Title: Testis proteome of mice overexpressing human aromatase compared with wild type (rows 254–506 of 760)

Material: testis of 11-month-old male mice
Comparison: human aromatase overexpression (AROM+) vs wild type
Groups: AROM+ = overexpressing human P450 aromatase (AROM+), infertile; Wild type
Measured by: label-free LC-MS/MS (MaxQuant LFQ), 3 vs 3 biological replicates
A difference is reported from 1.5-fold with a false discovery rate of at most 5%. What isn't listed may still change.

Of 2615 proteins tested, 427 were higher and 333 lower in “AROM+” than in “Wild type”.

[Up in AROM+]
Protein-glutamine gamma-glutamyltransferase 2 (Tgm2): 3.4-fold, 3/3 agree; Rho GDP-dissociation inhibitor 2 (Arhgdib): 3.4-fold, 3/3 agree; Hemopexin (Hpx): 3.4-fold, 3/3 agree; Nidogen-2 (Nid2): 3.4-fold, 3/3 agree; Kininogen-1 (Kng1): 3.4-fold, 3/3 agree; Septin-8 (Septin8): 3.4-fold, 3/3 agree; Adrenodoxin, mitochondrial (Fdx1): 3.4-fold, 3/3 agree; Fibrinogen beta chain (Fgb): 3.4-fold, 3/3 agree; Alpha-2-antiplasmin (Serpinf2): 3.4-fold, 3/3 agree; Fibrinogen alpha chain (Fga): 3.3-fold, 3/3 agree; Metalloreductase STEAP3 (Steap3): 3.3-fold, 3/3 agree; Transgelin-2 (Tagln2): 3.3-fold, 3/3 agree; Apolipoprotein A-II (Apoa2): 3.3-fold, 3/3 agree; Complement factor I (Cfi): 3.3-fold, 3/3 agree; Amine oxidase [flavin-containing] B (Maob): 3.3-fold, 3/3 agree; Serotransferrin (Tf): 3.2-fold, 3/3 agree; Inhibin alpha chain (Inha): 3.2-fold, 3/3 agree; Sorting nexin-12 (Snx12): 3.2-fold, 3/3 agree; GDH/6PGL endoplasmic bifunctional protein (H6pd): 3.2-fold, 3/3 agree; Sterol O-acyltransferase 1 (Soat1): 3.2-fold, 3/3 agree; Complement C3 (C3): 3.2-fold, 3/3 agree; Sulfhydryl oxidase 1 (Qsox1): 3.2-fold, 2/2 agree.
Ezrin (Ezr): 3.2-fold, 3/3 agree; Actin-related protein 2/3 complex subunit 1B (Arpc1b): 3.1-fold, 3/3 agree; Osteoclast-stimulating factor 1 (Ostf1): 3.1-fold, 3/3 agree; Apolipoprotein A-I (Apoa1): 3.1-fold, 3/3 agree; Sphingosine-1-phosphate lyase 1 (Sgpl1): 3.1-fold, 3/3 agree; PDZ and LIM domain protein 5 (Pdlim5): 3-fold, 2/2 agree; Hemoglobin subunit alpha (Hba): 3-fold, 3/3 agree; Albumin (Alb): 3-fold, 3/3 agree; Mitochondrial adenyl nucleotide antiporter SLC25A24 (Slc25a24): 3-fold, 3/3 agree; Alpha-actinin-4 (Actn4): 3-fold, 3/3 agree; Septin-11 (Septin11): 3-fold, 3/3 agree; Constitutive coactivator of PPAR-gamma-like protein 1 (FAM120A): 2.9-fold, 3/3 agree; Alpha-actinin-1 (Actn1): 2.9-fold, 3/3 agree; Purine nucleoside phosphorylase (Pnp): 2.9-fold, 3/3 agree; Protein S100-A10 (S100a10): 2.9-fold, 3/3 agree; Ectonucleoside triphosphate diphosphohydrolase 2 (Entpd2): 2.9-fold, 3/3 agree; Talin-1 (Tln1): 2.9-fold, 3/3 agree; Thioredoxin (Txn): 2.9-fold, 3/3 agree; Carbonyl reductase [NADPH] 2 (Cbr2): 2.9-fold, 3/3 agree; Protein DDI1 homolog 2 (Ddi2): 2.8-fold, 3/3 agree; Glutathione peroxidase 1 (Gpx1): 2.8-fold, 3/3 agree; Four and a half LIM domains protein 2 (Fhl2): 2.8-fold, 2/2 agree.
Signal transducer and activator of transcription 1 (Stat1): 2.8-fold, 3/3 agree; CD151 antigen (Cd151): 2.8-fold, 2/2 agree; N-acetylated-alpha-linked acidic dipeptidase 2 (Naalad2): 2.8-fold, 3/3 agree; Isochorismatase domain-containing protein 1 (Isoc1): 2.8-fold, 3/3 agree; Ragulator complex protein LAMTOR2 (Lamtor2): 2.8-fold, 2/2 agree; Prothrombin (F2): 2.8-fold, 3/3 agree; Mitochondrial glutamate carrier 2 (Slc25a18): 2.7-fold, 3/3 agree; Procollagen C-endopeptidase enhancer 1 (Pcolce): 2.7-fold, 2/2 agree; Fibrinogen gamma chain (Fgg): 2.7-fold, 3/3 agree; Acyl-coenzyme A thioesterase 2, mitochondrial (Acot2): 2.7-fold, 3/3 agree; Vacuolar protein sorting-associated protein VTA1 homolog (Vta1): 2.7-fold, 3/3 agree; cAMP-dependent protein kinase type II-beta regulatory subunit (Prkar2b): 2.7-fold, 3/3 agree; Na(+)/H(+) exchange regulatory cofactor NHE-RF1 (Nherf1): 2.7-fold, 3/3 agree; Prostacyclin synthase (Ptgis): 2.7-fold, 2/2 agree; Ras GTPase-activating-like protein IQGAP1 (Iqgap1): 2.7-fold, 3/3 agree; Ras-related protein Rap-2b (Rap2b): 2.7-fold, 3/3 agree; Aspartate aminotransferase, cytoplasmic (Got1): 2.7-fold, 3/3 agree; Glutamate dehydrogenase 1, mitochondrial (Glud1): 2.7-fold, 3/3 agree; Early endosome antigen 1 (Eea1): 2.7-fold, 3/3 agree; Mitochondrial 2-oxoglutarate/malate carrier protein (Slc25a11): 2.7-fold, 3/3 agree; Vesicle-associated membrane protein 8 (Vamp8): 2.7-fold, 3/3 agree; Retinol-binding protein 1 (Rbp1): 2.7-fold, 3/3 agree.
Actin-related protein 3 (Actr3): 2.6-fold, 3/3 agree; MOB-like protein phocein (Mob4): 2.6-fold, 2/2 agree; Annexin A7 (Anxa7): 2.6-fold, 3/3 agree; Endoplasmic reticulum aminopeptidase 1 (Erap1): 2.6-fold, 3/3 agree; Ras-related protein Rab-7a (Rab7a): 2.6-fold, 3/3 agree; Scavenger receptor class A member 5 (Scara5): 2.6-fold, 2/2 agree; Deoxynucleoside triphosphate triphosphohydrolase SAMHD1 (Samhd1): 2.6-fold, 3/3 agree; Microtubule-associated protein RP/EB family member 2 (Mapre2): 2.6-fold, 2/2 agree; RecQ-like DNA helicase BLM (Blm): 2.6-fold, 2/2 agree; Ras suppressor protein 1 (Rsu1): 2.6-fold, 3/3 agree; Alpha-2-HS-glycoprotein (Ahsg): 2.6-fold, 3/3 agree; Heme-binding protein 1 (Hebp1): 2.5-fold, 3/3 agree; Heme oxygenase 1 (Hmox1): 2.5-fold, 3/3 agree; Lysosome-associated membrane glycoprotein 2 (Lamp2): 2.5-fold, 3/3 agree; Coronin-1C (Coro1c): 2.5-fold, 3/3 agree; Myosin regulatory light chain 12B (Myl12b): 2.5-fold, 3/3 agree; Ribosome-binding protein 1 (Rrbp1): 2.5-fold, 3/3 agree; Serine protease inhibitor A3N (Serpina3n): 2.5-fold, 3/3 agree; AP-2 complex subunit alpha-2 (Ap2a2): 2.5-fold, 3/3 agree; Non-POU domain-containing octamer-binding protein (Nono): 2.5-fold, 3/3 agree; Lysosome membrane protein 2 (Scarb2): 2.5-fold, 3/3 agree; Cystatin-B (Cstb): 2.5-fold, 3/3 agree.
Spermidine synthase (Srm): 2.5-fold, 3/3 agree; Actin-related protein 2/3 complex subunit 2 (Arpc2): 2.4-fold, 3/3 agree; Macrophage mannose receptor 1 (Mrc1): 2.4-fold, 3/3 agree; Inter-alpha-trypsin inhibitor heavy chain H3 (Itih3): 2.4-fold, 3/3 agree; Heat shock 70 kDa protein 1A (Hspa1a/Hspa1b): 2.4-fold, 3/3 agree; WD repeat-containing protein 1 (Wdr1): 2.4-fold, 3/3 agree; COMM domain-containing protein 9 (Commd9): 2.4-fold, 2/2 agree; N-acetylglucosamine-6-sulfatase (Gns): 2.4-fold, 3/3 agree; Ferroptosis suppressor protein 1 (Aifm2): 2.4-fold, 3/3 agree; Unconventional myosin-Ic (Myo1c): 2.4-fold, 3/3 agree; Actin-related protein 2 (Actr2): 2.4-fold, 3/3 agree; Actin-related protein 2/3 complex subunit 3 (Arpc3): 2.4-fold, 3/3 agree; Catechol O-methyltransferase (Comt): 2.4-fold, 3/3 agree; Lysophosphatidylserine lipase ABHD12 (Abhd12): 2.4-fold, 3/3 agree; Sorting nexin-2 (Snx2): 2.4-fold, 3/3 agree; Protein transport protein Sec61 subunit alpha isoform 1 (Sec61a1/Sec61a2): 2.4-fold, 3/3 agree; Rho-related GTP-binding protein RhoG (Rhog): 2.4-fold, 3/3 agree; Beta-2-glycoprotein 1 (Apoh): 2.4-fold, 3/3 agree; Sorting nexin-5 (Snx5): 2.3-fold, 3/3 agree; Cytosolic non-specific dipeptidase (Cndp2): 2.3-fold, 3/3 agree; Leukocyte surface antigen CD47 (Cd47): 2.3-fold, 2/2 agree; Pyruvate dehydrogenase E1 component subunit alpha, somatic form, mitochondrial (Pdha1): 2.3-fold, 3/3 agree.
Glutathione S-transferase omega-1 (Gsto1): 2.3-fold, 3/3 agree; Signal transducer and activator of transcription 3 (Stat3): 2.3-fold, 3/3 agree; NADPH:adrenodoxin oxidoreductase, mitochondrial (Fdxr): 2.3-fold, 3/3 agree; Coagulation factor XIII A chain (F13a1): 2.3-fold, 3/3 agree; Growth factor receptor-bound protein 2 (Grb2): 2.3-fold, 3/3 agree; Acid ceramidase (Asah1): 2.3-fold, 3/3 agree; Succinyl-CoA:3-ketoacid coenzyme A transferase 1, mitochondrial (Oxct1): 2.3-fold, 3/3 agree; Isocitrate dehydrogenase [NADP], mitochondrial (Idh2): 2.3-fold, 3/3 agree; Heterochromatin protein 1-binding protein 3 (Hp1bp3): 2.3-fold, 3/3 agree; 60 kDa heat shock protein, mitochondrial (Hspd1): 2.3-fold, 3/3 agree; Ribonuclease inhibitor (Rnh1): 2.3-fold, 3/3 agree; Myosin light polypeptide 6 (Myl6): 2.3-fold, 3/3 agree; Spectrin alpha chain, non-erythrocytic 1 (Sptan1): 2.3-fold, 3/3 agree; Histone H1.4 (H1-4): 2.3-fold, 3/3 agree; Glucose-6-phosphate 1-dehydrogenase X (G6pdx): 2.3-fold, 3/3 agree; Transaldolase (Taldo1): 2.3-fold, 3/3 agree.

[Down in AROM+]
Ubiquitin-conjugating enzyme E2 R1 (Cdc34): 2.4-fold, 3/3 agree; Cytosolic 10-formyltetrahydrofolate dehydrogenase (Aldh1l1): 2.4-fold, 3/3 agree; Spermatogenesis-associated protein 20 (Spata20): 2.4-fold, 3/3 agree; Mitochondrial pyruvate carrier 2 (Mpc2): 2.3-fold, 3/3 agree; DnaJ homolog subfamily A member 4 (Dnaja4): 2.3-fold, 3/3 agree; Protein maelstrom homolog (Mael): 2.3-fold, 3/3 agree; Dynein axonemal heavy chain 3 (Dnah3): 2.3-fold, 3/3 agree; Damage-control phosphatase ARMT1 (Armt1): 2.3-fold, 3/3 agree; Intraflagellar transport protein 22 homolog (Ift22): 2.3-fold, 3/3 agree; Hydroxyacylglutathione hydrolase, mitochondrial (Hagh): 2.3-fold, 3/3 agree; Inactive serine protease 45 (Prss45): 2.3-fold, 3/3 agree; Intraflagellar transport protein 46 homolog (Ift46): 2.3-fold, 3/3 agree; Cold-inducible RNA-binding protein (Cirbp): 2.3-fold, 3/3 agree; Tudor domain-containing protein 7 (Tdrd7): 2.3-fold, 3/3 agree; Protein OSCP1 (Oscp1): 2.3-fold, 3/3 agree; Leucine-rich repeat-containing protein 46 (Lrrc46): 2.3-fold, 3/3 agree; RISC-loading complex subunit TARBP2 (Tarbp2): 2.3-fold, 2/2 agree; Dr1-associated corepressor (Drap1): 2.3-fold, 3/3 agree; Sperm-associated antigen 16 protein (Spag16): 2.2-fold, 3/3 agree; WD repeat-containing protein 35 (Wdr35): 2.2-fold, 3/3 agree; Protein chibby homolog 2 (Cby2): 2.2-fold, 3/3 agree; Transketolase-like protein 2 (Tktl2): 2.2-fold, 3/3 agree; Heat shock 70 kDa protein 1-like (Hspa1l): 2.2-fold, 3/3 agree; Heat shock 70 kDa protein 4L (Hspa4l): 2.2-fold, 3/3 agree; Polypyrimidine tract-binding protein 2 (Ptbp2): 2.2-fold, 3/3 agree; Cilia- and flagella-associated protein 36 (Cfap36): 2.2-fold, 3/3 agree; Phosducin-like protein 2 (Pdcl2): 2.2-fold, 3/3 agree; Izumo sperm-egg fusion protein 4 (Izumo4): 2.2-fold, 3/3 agree; Glycerol kinase 2 (Gk2): 2.2-fold, 3/3 agree.
ADP-ribosylation factor-like protein 2-binding protein (Arl2bp): 2.2-fold, 3/3 agree; Coiled-coil domain-containing protein 136 (Ccdc136): 2.2-fold, 2/2 agree; Monocarboxylate transporter 2 (Slc16a7): 2.2-fold, 2/2 agree; Nuclear autoantigenic sperm protein (Nasp): 2.2-fold, 3/3 agree; Mannose-6-phosphate isomerase (Mpi): 2.2-fold, 3/3 agree; Intermembrane lipid transfer protein VPS13A (Vps13a): 2.2-fold, 3/3 agree; Thioredoxin reductase 3 (Txnrd3): 2.1-fold, 3/3 agree; Cytoplasmic dynein 2 heavy chain 1 (Dync2h1): 2.1-fold, 3/3 agree; DnaJ homolog subfamily B member 3 (Dnajb3): 2.1-fold, 3/3 agree; SAFB-like transcription modulator (Sltm): 2.1-fold, 2/2 agree; Asparagine synthetase [glutamine-hydrolyzing] (Asns): 2.1-fold, 3/3 agree; Calcium-binding protein 39-like (Cab39l): 2.1-fold, 3/3 agree; Casein kinase I isoform alpha (Csnk1a1): 2.1-fold, 3/3 agree; Glutathione S-transferase LANCL1 (Lancl1): 2.1-fold, 3/3 agree; ATP-dependent 6-phosphofructokinase, muscle type (Pfkm): 2.1-fold, 3/3 agree; Equatorin (Eqtn): 2.1-fold, 2/2 agree; Heat shock-related 70 kDa protein 2 (Hspa2): 2.1-fold, 3/3 agree; Adipose-secreted signaling protein (Adissp): 2.1-fold, 3/3 agree; WD repeat-containing protein 54 (Wdr54): 2.1-fold, 3/3 agree; Aldehyde dehydrogenase X, mitochondrial (Aldh1b1): 2.1-fold, 3/3 agree; Intraflagellar transport protein 88 homolog (Ift88): 2.1-fold, 3/3 agree; ERO1-like protein beta (Ero1b): 2.1-fold, 3/3 agree; Endophilin-A3 (Sh3gl3): 2.1-fold, 3/3 agree; Dynein axonemal assembly factor 1 (Dnaaf1): 2.1-fold, 3/3 agree; Isoaspartyl peptidase/L-asparaginase (Asrgl1): 2.1-fold, 3/3 agree; Anamorsin (Ciapin1): 2.1-fold, 3/3 agree; Isopentenyl-diphosphate Delta-isomerase 1 (Idi1): 2.1-fold, 3/3 agree; Coiled-coil domain-containing protein 39 (Ccdc39): 2.1-fold, 3/3 agree; Carnitine O-acetyltransferase (Crat): 2.1-fold, 3/3 agree.
Adenylate kinase isoenzyme 1 (Ak1): 2-fold, 3/3 agree; Peptide-N(4)-(N-acetyl-beta-glucosaminyl)asparagine amidase (Ngly1): 2-fold, 3/3 agree; Ubiquitin thioesterase OTUB2 (Otub2): 2-fold, 3/3 agree; Hyaluronidase PH-20 (Spam1): 2-fold, 3/3 agree; Hexokinase-1 (Hk1): 2-fold, 3/3 agree; Calcineurin subunit B type 2 (Ppp3r2): 2-fold, 2/2 agree; Retinal dehydrogenase 2 (Aldh1a2): 2-fold, 3/3 agree; Intraflagellar transport protein 122 homolog (Ift122): 2-fold, 3/3 agree; Radial spoke head protein 9 homolog (Rsph9): 2-fold, 3/3 agree; Dynein light chain 2, cytoplasmic (Dynll2): 2-fold, 3/3 agree; Lymphokine-activated killer T-cell-originated protein kinase (Pbk): 2-fold, 3/3 agree; Protein-L-isoaspartate(D-aspartate) O-methyltransferase (Pcmt1): 2-fold, 3/3 agree; Pyruvate dehydrogenase E1 component subunit beta, mitochondrial (Pdhb): 2-fold, 3/3 agree; Ecto-ADP-ribosyltransferase 3 (Art3): 2-fold, 3/3 agree; Tudor domain-containing protein 1 (Tdrd1): 2-fold, 3/3 agree; Protein FAM107B (Fam107b): 2-fold, 3/3 agree; Microtubule-associated protein RP/EB family member 3 (Mapre3): 2-fold, 3/3 agree; Protein angel homolog 1 (Angel1): 2-fold, 2/2 agree; Sorbitol dehydrogenase (Sord): 2-fold, 3/3 agree; Lysophospholipase D GDPD1 (Gdpd1): 2-fold, 3/3 agree; Zona pellucida sperm-binding protein 3 receptor (Zp3r): 2-fold, 2/2 agree; Calmodulin-3 (Calm3/Calm2/Calm1/…): 2-fold, 3/3 agree; Phospholipase B-like 1 (Plbd1): 2-fold, 3/3 agree; Protein phosphatase inhibitor 2 (Ppp1r2): 2-fold, 3/3 agree; Glutathione S-transferase Mu 2 (Gstm2): 2-fold, 3/3 agree; ADP-ribosylation factor-like protein 6 (Arl6): 2-fold, 3/3 agree; Centrin-4 (Cetn4): 1.9-fold, 3/3 agree; LanC-like protein 2 (Lancl2): 1.9-fold, 3/3 agree; Tektin-4 (Tekt4): 1.9-fold, 3/3 agree.
ATP-dependent RNA helicase DDX4 (Ddx4): 1.9-fold, 3/3 agree; Y-box-binding protein 2 (Ybx2): 1.9-fold, 3/3 agree; G kinase-anchoring protein 1 (Gkap1): 1.9-fold, 3/3 agree; Ubiquitin carboxyl-terminal hydrolase isozyme L3 (Uchl3/Uchl4): 1.9-fold, 3/3 agree; Leucine zipper transcription factor-like protein 1 (Lztfl1): 1.9-fold, 3/3 agree; Proteasome activator complex subunit 4 (Psme4): 1.9-fold, 3/3 agree; E3 ubiquitin-protein ligase KCMF1 (Kcmf1): 1.9-fold, 2/2 agree; Armadillo repeat-containing protein 3 (Armc3): 1.9-fold, 2/2 agree; Acylphosphatase-1 (Acyp1): 1.9-fold, 3/3 agree; Intraflagellar transport protein 140 homolog (Ift140): 1.9-fold, 3/3 agree; X-linked retinitis pigmentosa GTPase regulator (Rpgr): 1.9-fold, 2/2 agree; X-linked lymphocyte-regulated protein PM1 (Xlr): 1.9-fold, 3/3 agree; RING finger protein 17 (Rnf17): 1.9-fold, 3/3 agree; Centrosomal protein of 72 kDa (Cep72): 1.9-fold, 3/3 agree; NudC domain-containing protein 3 (Nudcd3): 1.9-fold, 3/3 agree; Basigin (Bsg): 1.9-fold, 3/3 agree; Protein FAM118B (Fam118b): 1.9-fold, 3/3 agree; RNA 3'-terminal phosphate cyclase (RtcA): 1.9-fold, 3/3 agree; Ubiquitin carboxyl-terminal hydrolase 7 (Usp7): 1.9-fold, 3/3 agree; Heat shock factor protein 5 (Hsf5): 1.9-fold, 2/2 agree; Centromere protein V (Cenpv): 1.9-fold, 3/3 agree; ADP/ATP translocase 4 (Slc25a31): 1.9-fold, 3/3 agree; Kinesin-like protein KIF3B (Kif3b): 1.9-fold, 3/3 agree; CXXC motif containing zinc binding protein (Czib): 1.9-fold, 3/3 agree; Pre-mRNA 3'-end-processing factor FIP1 (Fip1l1): 1.9-fold, 2/2 agree; Aspartyl aminopeptidase (Dnpep): 1.9-fold, 3/3 agree; Nardilysin (Nrdc): 1.9-fold, 3/3 agree; RNA-binding protein FXR1 (Fxr1): 1.9-fold, 3/3 agree; N-alpha-acetyltransferase 25, NatB auxiliary subunit (Naa25): 1.8-fold, 3/3 agree.
Selenide, water dikinase 2 (Sephs2): 1.8-fold, 3/3 agree; TSC22 domain family protein 1 (Tsc22d1): 1.8-fold, 3/3 agree; Large ribosomal subunit protein eL42 (Rpl36a): 1.8-fold, 3/3 agree; Diablo IAP-binding mitochondrial protein (Diablo): 1.8-fold, 3/3 agree; Tudor-interacting repair regulator protein (Nudt16l1): 1.8-fold, 3/3 agree; ATP-dependent 6-phosphofructokinase, platelet type (Pfkp): 1.8-fold, 3/3 agree; DAZ-associated protein 1 (Dazap1): 1.8-fold, 3/3 agree; Protein ZNRD2 (Znrd2): 1.8-fold, 3/3 agree; Glutamine synthetase (Glul): 1.8-fold, 3/3 agree; Saccharopine dehydrogenase-like oxidoreductase (Sccpdh): 1.8-fold, 3/3 agree; Phosphatidylethanolamine-binding protein 1 (Pebp1): 1.8-fold, 3/3 agree.